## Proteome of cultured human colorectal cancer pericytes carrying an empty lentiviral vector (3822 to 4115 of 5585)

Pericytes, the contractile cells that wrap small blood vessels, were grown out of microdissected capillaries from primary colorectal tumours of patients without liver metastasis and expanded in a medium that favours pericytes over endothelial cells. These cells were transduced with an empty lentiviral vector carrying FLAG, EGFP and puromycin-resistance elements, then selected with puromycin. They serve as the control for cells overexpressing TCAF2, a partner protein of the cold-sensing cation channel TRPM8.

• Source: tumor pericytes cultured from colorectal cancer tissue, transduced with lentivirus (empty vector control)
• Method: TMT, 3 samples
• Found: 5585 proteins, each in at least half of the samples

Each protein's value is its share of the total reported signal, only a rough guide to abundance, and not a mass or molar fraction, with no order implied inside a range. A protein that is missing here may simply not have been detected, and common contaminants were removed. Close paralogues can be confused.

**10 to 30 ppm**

| Gene | Protein id |
| --- | --- |
| AAMDC | Q9H7C9 |
| ABCB7 | O75027 |
| ABHD11 | Q8NFV4 |
| ABT1 | Q9ULW3 |
| ACY1 | Q03154 |
| AFG2B | Q9BVQ7 |
| AIDA | Q96BJ3 |
| ALG3 | Q92685 |
| AMDHD2 | Q9Y303 |
| ANKRD13A | Q8IZ07 |
| ANKRD28 | O15084 |
| APP | P05067 |
| ARFIP2 | P53365 |
| ARID4B | Q4LE39 |
| ARMC10 | Q8N2F6 |
| ASAH1 | Q13510 |
| ASB6 | Q9NWX5 |
| ASH2L | Q9UBL3 |
| ATPAF2 | Q8N5M1 |
| BACC1 | Q8IXM2 |
| BAG5 | Q9UL15 |
| BCL2L13 | Q9BXK5 |
| BET1 | O15155 |
| BOLA3 | Q53S33 |
| BRD2 | P25440 |
| BRD3 | Q15059 |
| BROX | Q5VW32 |
| BUD13 | Q9BRD0 |
| C19orf25 | Q9UFG5 |
| C2orf49 | Q9BVC5 |
| CAP2 | P40123 |
| CASK | O14936 |
| CASP7 | P55210 |
| CD320 | Q9NPF0 |
| CDC42EP1 | Q00587 |
| CDC42EP3 | Q9UKI2 |
| CDK8 | P49336 |
| CENPB | P07199 |
| CETN2 | P41208 |
| CHCHD1 | Q96BP2 |
| CHCHD4 | Q8N4Q1 |
| CHCHD6 | Q9BRQ6 |
| CHD2 | O14647 |
| CHMP6 | Q96FZ7 |
| CHMP7 | Q8WUX9 |
| CHPF2 | Q9P2E5 |
| CHRAC1 | Q9NRG0 |
| CLTCL1 | P53675 |
| CMPK2 | Q5EBM0 |
| CNOT11 | Q9UKZ1 |
| CNOT4 | O95628 |
| COMMD9 | Q9P000 |
| COX15 | Q7KZN9 |
| CRELD1 | Q96HD1 |
| CRLF3 | Q8IUI8 |
| CSRP2 | Q16527 |
| CTDP1 | Q9Y5B0 |
| CTDSPL2 | Q05D32 |
| CYBRD1 | Q53TN4 |
| CZIB | Q9NWV4 |
| DCAKD | Q8WVC6 |
| DCTN6 | O00399 |
| DCUN1D1 | Q96GG9 |
| DDI2 | Q5TDH0 |
| DENND10 | Q8TCE6 |
| DESI1 | Q6ICB0 |
| DHPS | P49366 |
| DHRS7B | Q6IAN0 |
| DIP2B | Q9P265 |
| DNASE2 | O00115 |
| DPCD | Q9BVM2 |
| DR1 | Q01658 |
| DUS1L | Q6P1R4 |
| DVL2 | O14641 |
| E2F4 | Q16254 |
| EI24 | O14681 |
| ENDOG | Q14249 |
| ERBB2 | P04626 |
| ERCC2 | P18074 |
| ERGIC2 | Q96RQ1 |
| ETHE1 | O95571 |
| FAM20B | O75063 |
| FBXO22 | Q8NEZ5 |
| FGFR3 | P22607 |
| FOXK2 | Q01167 |
| FSAF1 | Q8NDD1 |
| FSTL1 | Q12841 |
| GATC | O43716 |
| GATD1 | Q8NB37 |
| GCSH | P23434 |
| GGT5 | P36269 |
| GINS1 | Q14691 |
| GINS2 | Q9Y248 |
| GLE1 | Q53GS7 |
| GNB4 | Q9HAV0 |
| GOLGA1 | Q92805 |
| GPAT4 | Q86UL3 |
| GPRC5A | Q8NFJ5 |
| GRN | P28799 |
| GSDME | O60443 |
| GSTM2 | P28161 |
| GTF2A2 | P52657 |
| GTF2E1 | P29083 |
| GTF2H1 | P32780 |
| HDAC6 | Q9UBN7 |
| HDHD2 | Q9H0R4 |
| HPDL | Q96IR7 |
| ID3 | Q02535 |
| IGFBP4 | P22692 |
| IGFBP7 | Q16270 |
| IKBKB | O14920 |
| IKBKG | Q9Y6K9 |
| INCENP | Q9NQS7 |
| ING5 | Q8WYH8 |
| INPP1 | P49441 |
| INPPL1 | O15357 |
| INTS11 | Q5TA45 |
| INTS5 | Q6P9B9 |
| IRF2BP1 | Q8IU81 |
| IRF9 | Q00978 |
| JUNB | P17275 |
| KDM2A | Q9Y2K7 |
| KIF15 | Q9NS87 |
| KIF18B | Q86Y91 |
| KIRREL1 | Q96J84 |
| KNSTRN | Q9Y448 |
| LANCL2 | Q9NS86 |
| LDAH | Q9H6V9 |
| LENG8 | Q96PV6 |
| LEO1 | Q8WVC0 |
| LGMN | Q99538 |
| LMAN2L | Q9H0V9 |
| LPCAT4 | Q643R3 |
| LRP8 | Q14114 |
| LRRC8C | Q8TDW0 |
| MAGED1 | Q9Y5V3 |
| MAGOHB | Q96A72 |
| MAN2B1 | O00754 |
| MAP4K3 | Q8IVH8 |
| MED16 | Q9Y2X0 |
| METTL13 | Q8N6R0 |
| METTL16 | Q86W50 |
| METTL17 | Q9H7H0 |
| MGMT | P16455 |
| MLF2 | Q15773 |
| MLLT1 | Q03111 |
| MORC3 | Q14149 |
| MRPL35 | Q9NZE8 |
| MRPL48 | Q96GC5 |
| MSH3 | P20585 |
| MYH14 | Q7Z406 |
| MYO18A | Q92614 |
| NABP1 | Q96AH0 |
| NARS2 | Q96I59 |
| NCKIPSD | Q9NZQ3 |
| NCOR2 | Q9Y618 |
| NDFIP1 | Q9BT67 |
| NDUFA11 | Q86Y39 |
| NDUFA12 | Q9UI09 |
| NDUFS6 | O75380 |
| NEU1 | Q99519 |
| NF1 | P21359 |
| NIPBL | Q6KC79 |
| NKAP | Q8N5F7 |
| NRP2 | O60462 |
| NUDCD3 | Q8IVD9 |
| OARD1 | Q9Y530 |
| OGFRL1 | Q5TC84 |
| OSBPL11 | Q9BXB4 |
| OSTF1 | Q92882 |
| PACSIN3 | Q9UKS6 |
| PANX1 | Q96RD7 |
| PARP2 | Q9UGN5 |
| PAXBP1 | Q9Y5B6 |
| PCYOX1L | Q8NBM8 |
| PHPT1 | Q9NRX4 |
| PLAUR | Q03405 |
| PLEKHO2 | Q8TD55 |
| PLXNB2 | O15031 |
| PNPLA6 | Q8IY17 |
| POLA1 | P09884 |
| POLD3 | Q15054 |
| POLG | P54098 |
| POLR2C | P19387 |
| POLR2D | O15514 |
| POLR2F | P61218 |
| POM121 | Q96HA1 |
| POMK | Q9H5K3 |
| PPIE | Q9UNP9 |
| PPIG | Q13427 |
| PPIL2 | Q13356 |
| PPP4R3B | Q5MIZ7 |
| PPP6R2 | O75170 |
| PRCC | Q92733 |
| PRKCA | P17252 |
| PRPF39 | Q86UA1 |
| PSMG4 | Q5JS54 |
| PTP4A2 | Q12974 |
| PTPN14 | Q15678 |
| RAB11FIP1 | Q6WKZ4 |
| RAB11FIP5 | Q9BXF6 |
| RAB4B | P61018 |
| RABGEF1 | Q9UJ41 |
| RABGGTA | Q92696 |
| RABGGTB | P53611 |
| RAMAC | Q9BTL3 |
| RBFOX2 | O43251 |
| RBM33 | Q96EV2 |
| RBMS2 | Q15434 |
| RHOT1 | Q8IXI2 |
| RILPL1 | Q5EBL4 |
| RNASEH2B | Q5TBB1 |
| RNF214 | Q8ND24 |
| RNGTT | O60942 |
| RP2 | O75695 |
| RPP40 | O75818 |
| SARM1 | Q6SZW1 |
| SCAF1 | Q9H7N4 |
| SCFD2 | Q8WU76 |
| SETD1A | O15047 |
| SGTB | Q96EQ0 |
| SHKBP1 | Q8TBC3 |
| SHOC2 | Q9UQ13 |
| SKA3 | Q8IX90 |
| SLC15A4 | Q8N697 |
| SLC25A17 | O43808 |
| SLC30A5 | Q8TAD4 |
| SMARCB1 | Q12824 |
| SMG1 | Q96Q15 |
| SMG9 | Q9H0W8 |
| SMIM26 | A0A096LP01 |
| SMNDC1 | O75940 |
| SNX4 | O95219 |
| SORBS3 | O60504 |
| SPC24 | Q8NBT2 |
| SPEN | Q96T58 |
| SPIN1 | Q9Y657 |
| SPNS1 | Q9H2V7 |
| SPOUT1 | Q5T280 |
| SQLE | Q14534 |
| STAG1 | Q8WVM7 |
| STARD3NL | O95772 |
| STBD1 | O95210 |
| STEAP1 | Q9UHE8 |
| STRIP1 | Q5VSL9 |
| SYNJ2 | O15056 |
| SYVN1 | Q86TM6 |
| SZRD1 | Q7Z422 |
| TAF15 | Q92804 |
| TAF2 | Q6P1X5 |
| TAX1BP3 | O14907 |
| TBC1D9B | Q66K14 |
| TCAF1 | Q9Y4C2 |
| TFB1M | Q8WVM0 |
| TGOLN2 | O43493 |
| TIGAR | Q9NQ88 |
| TIMM29 | Q9BSF4 |
| TLE3 | Q04726 |
| TLK2 | Q86UE8 |
| TMED3 | Q9Y3Q3 |
| TMEM115 | Q12893 |
| TMEM245 | Q9H330 |
| TOR1A | O14656 |
| TPBG | Q13641 |
| TRAPPC12 | Q8WVT3 |
| TRAPPC2L | Q9UL33 |
| TRAPPC6B | Q86SZ2 |
| TREX1 | Q9NSU2 |
| TRIM11 | Q96F44 |
| TRIM27 | P14373 |
| TRIM33 | Q9UPN9 |
| TRIM5 | Q9C035 |
| TSEN34 | Q9BSV6 |
| TSPYL5 | Q86VY4 |
| TTC9C | Q8N5M4 |
| TUSC3 | Q13454 |
| TXNL4A | P83876 |
| UBAC1 | Q9BSL1 |
| UBQLN4 | Q9NRR5 |
| UNC119B | A6NIH7 |
| UQCC3 | Q6UW78 |
| USP13 | Q92995 |
| USP25 | Q9UHP3 |
| USP48 | Q86UV5 |
| VPS25 | Q9BRG1 |
| VPS26C | O14972 |
| VPS51 | Q9UID3 |
| WAC | Q9BTA9 |
| WASH2P | Q6VEQ5 |
| WDR13 | Q9H1Z4 |
| YIPF5 | Q969M3 |
| YTHDC1 | Q96MU7 |
| ZC3H4 | Q9UPT8 |
| ZFP91 | Q96JP5 |